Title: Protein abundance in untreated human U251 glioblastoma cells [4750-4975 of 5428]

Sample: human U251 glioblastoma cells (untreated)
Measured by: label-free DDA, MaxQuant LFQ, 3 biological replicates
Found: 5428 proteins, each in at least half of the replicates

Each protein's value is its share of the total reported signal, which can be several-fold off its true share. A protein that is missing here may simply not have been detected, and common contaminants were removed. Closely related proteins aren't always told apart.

METTL2B: 6.3 ppm; MTMR12: 6.3 ppm, found in 2 of 3; CCNB2: 6.3 ppm; LGALSL: 6.3 ppm; TEX2: 6.3 ppm; DCAF11: 6.3 ppm; ANAPC2: 6.2 ppm; KIFAP3: 6.2 ppm; ALG3: 6.2 ppm; HARS2: 6.2 ppm; ZNF787: 6.2 ppm; AP4E1: 6.2 ppm; ARK2N: 6.2 ppm; LCMT2: 6.2 ppm; CD320: 6.2 ppm; PMF1: 6.2 ppm; GDAP1: 6.2 ppm; LRRC41: 6.2 ppm; BRD8: 6.1 ppm; CLEC2B: 6.1 ppm; EEF2K: 6.1 ppm.
GNB5: 6.1 ppm; CDAN1: 6.1 ppm; IRF5: 6.1 ppm; HRAS: 6.1 ppm; CDC123: 6.1 ppm; GLMN: 6.1 ppm, found in 2 of 3; AGPAT3: 6.1 ppm; TMEM168: 6.1 ppm; ECT2: 6.1 ppm; PRKAR2B: 6.1 ppm; EMC9: 6 ppm; MPC2: 6 ppm; VPS13B: 6 ppm, found in 2 of 3; GABPB1: 6 ppm, found in 2 of 3; WDR47: 6 ppm; PRKD2: 6 ppm; CRTC1: 6 ppm; ATP9A: 6 ppm; YEATS4: 6 ppm; LYPD1: 6 ppm, found in 2 of 3; SHARPIN: 6 ppm, found in 2 of 3.
FLYWCH2: 6 ppm; GPAT3: 6 ppm; LENG8: 6 ppm; DMAP1: 6 ppm; C8orf82: 6 ppm; DGAT1: 6 ppm; KCTD9: 6 ppm; HACL1: 6 ppm; NR2C2: 6 ppm; PDRG1: 5.9 ppm; MOCS3: 5.9 ppm; C2CD5: 5.9 ppm; RALGPS2: 5.9 ppm; CSF1: 5.9 ppm; HIP1R: 5.9 ppm; RUSF1: 5.9 ppm, found in 2 of 3; COQ8A: 5.9 ppm; GLE1: 5.9 ppm; MAPK8: 5.9 ppm; RAPGEF1: 5.9 ppm; ZDHHC13: 5.9 ppm.
TAX1BP3: 5.9 ppm, found in 2 of 3; PIK3R2: 5.9 ppm; RUNX1: 5.9 ppm; IFT20: 5.9 ppm; MON1B: 5.9 ppm; SCRN2: 5.8 ppm; SKA3: 5.8 ppm; PARG: 5.8 ppm; COL4A2: 5.8 ppm; VCAM1: 5.8 ppm; AKR1B10: 5.8 ppm, found in 2 of 3; ACTN4: 5.8 ppm; UBR3: 5.8 ppm; PPP2CB: 5.8 ppm; GPATCH8: 5.8 ppm; EARS2: 5.8 ppm; EHMT1: 5.8 ppm; CTDSPL2: 5.8 ppm; DGCR8: 5.7 ppm; PTAR1: 5.7 ppm; HAUS4: 5.7 ppm.
TNIP1: 5.7 ppm; URGCP: 5.7 ppm; HINT3: 5.7 ppm, found in 2 of 3; PARD3: 5.7 ppm; PHACTR4: 5.7 ppm; ARFRP1: 5.7 ppm; DSN1: 5.7 ppm; SGF29: 5.7 ppm; USP36: 5.7 ppm; TSC22D2: 5.7 ppm; SESN3: 5.7 ppm, found in 2 of 3; ZER1: 5.7 ppm; SLC30A1: 5.7 ppm, found in 2 of 3; GPC6: 5.6 ppm; PRKCD: 5.6 ppm; DIPK1A: 5.6 ppm; GTF2E2: 5.6 ppm; GPR89A/GPR89B: 5.6 ppm; RPAP2: 5.6 ppm; TSPAN4: 5.6 ppm, found in 2 of 3; TGFB2: 5.6 ppm.
CUEDC2: 5.6 ppm; MZT2A: 5.6 ppm; DDX28: 5.6 ppm, found in 2 of 3; NLGN1: 5.6 ppm; PDZD11: 5.5 ppm, found in 2 of 3; EI24: 5.5 ppm; IFT140: 5.5 ppm; ASAP2: 5.5 ppm; ATP6V0A2: 5.5 ppm; WASF1: 5.5 ppm, found in 2 of 3; TONSL: 5.5 ppm; PPP1R14C: 5.5 ppm; ORC5: 5.5 ppm; NAA35: 5.5 ppm; UBXN2B: 5.5 ppm; HAUS2: 5.5 ppm; SPNS1: 5.5 ppm; MMTAG2: 5.5 ppm; AFF4: 5.5 ppm; ZFAND6: 5.5 ppm; MED30: 5.5 ppm, found in 2 of 3.
AGPAT4: 5.4 ppm, found in 2 of 3; REEP3: 5.4 ppm; REXO4: 5.4 ppm; FCHO2: 5.4 ppm; NEK7: 5.4 ppm; NOL10: 5.4 ppm; MLLT1: 5.4 ppm; ARB2A: 5.4 ppm; NTAQ1: 5.4 ppm; RGPD4: 5.4 ppm, found in 2 of 3; MMAB: 5.4 ppm; DNAJC17: 5.4 ppm; PAXBP1: 5.4 ppm; FAP: 5.4 ppm, found in 2 of 3; FAM83D: 5.3 ppm; TRAPPC10: 5.3 ppm; ZMYM4: 5.3 ppm; ALG13: 5.3 ppm; PCYOX1L: 5.3 ppm, found in 2 of 3; MORC3: 5.3 ppm; SYT11: 5.3 ppm, found in 2 of 3.
LRRC8D: 5.3 ppm; MEAF6: 5.2 ppm; CCDC25: 5.2 ppm, found in 2 of 3; SPAST: 5.2 ppm; MED4: 5.2 ppm; CMTM3: 5.2 ppm, found in 2 of 3; DNAJC21: 5.2 ppm, found in 2 of 3; MED9: 5.2 ppm; RETREG2: 5.2 ppm; SDE2: 5.2 ppm; ABCA1: 5.2 ppm; VMA22: 5.2 ppm; STEEP1: 5.2 ppm; NR2C2AP: 5.2 ppm, found in 2 of 3; USE1: 5.2 ppm, found in 2 of 3; TSC1: 5.1 ppm; WIPF1: 5.1 ppm; CBS: 5.1 ppm; DTNBP1: 5.1 ppm; FCSK: 5.1 ppm; DCAF13: 5.1 ppm, found in 2 of 3.
MED24: 5.1 ppm; TMEM104: 5.1 ppm; INPP1: 5.1 ppm; JUND: 5.1 ppm; PIK3CA: 5.1 ppm; ABT1: 5.1 ppm; NSL1: 5.1 ppm; RCL1: 5.1 ppm; DPAGT1: 5.1 ppm, found in 2 of 3; KLHL11: 5.1 ppm; KIAA1143: 5.1 ppm; ACSF3: 5.1 ppm; GPN3: 5.1 ppm; PPAN: 5.1 ppm; MAU2: 5 ppm; CCPG1: 5 ppm; CORO1A: 5 ppm; MED18: 5 ppm; HYCC1: 5 ppm; ZC3H13: 5 ppm; KIAA1671: 5 ppm, found in 2 of 3.
GGT7: 5 ppm; VPS36: 5 ppm; PAPSS2: 5 ppm; RBM19: 5 ppm; MPHOSPH6: 5 ppm, found in 2 of 3; ATG2B: 5 ppm; PTPN2: 5 ppm, found in 2 of 3; UTP23: 5 ppm; DMD: 5 ppm; BCAS3: 5 ppm; GFM2: 5 ppm; RBPJ: 5 ppm; RWDD4: 5 ppm; TIMM29: 5 ppm; DHX33: 5 ppm; SLC2A3/SLC2A14: 4.9 ppm; LIG4: 4.9 ppm; PHF14: 4.9 ppm; MAP7D3: 4.9 ppm; NDOR1: 4.9 ppm; SMIM7: 4.9 ppm, found in 2 of 3.
COA7: 4.9 ppm; KTI12: 4.9 ppm, found in 2 of 3; MTMR9: 4.9 ppm; RALGAPA2: 4.9 ppm; SMIM20: 4.9 ppm; MIF4GD: 4.9 ppm; IMP4: 4.9 ppm; SLX9: 4.9 ppm; TAF5: 4.8 ppm; ZC2HC1A: 4.8 ppm; SLC38A9: 4.8 ppm; CKAP2: 4.8 ppm, found in 2 of 3; SLC35F2: 4.8 ppm; PTRH1: 4.8 ppm; FKBP14: 4.8 ppm; MRPL51: 4.8 ppm.